ATP2B2 (Calcium-transporting ATPase) in Bos taurus

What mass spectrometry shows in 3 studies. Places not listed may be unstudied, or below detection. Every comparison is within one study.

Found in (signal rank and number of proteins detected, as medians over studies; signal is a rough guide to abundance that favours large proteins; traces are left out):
- cerebral cortex; no. 59 of 1200 (1 study)
- arcuate nucleus; no. 920 of 4300 (1 study)

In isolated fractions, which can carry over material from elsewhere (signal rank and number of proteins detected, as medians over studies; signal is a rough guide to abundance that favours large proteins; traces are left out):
- rod outer segments, membranes; no. 300 of 2900 (1 study)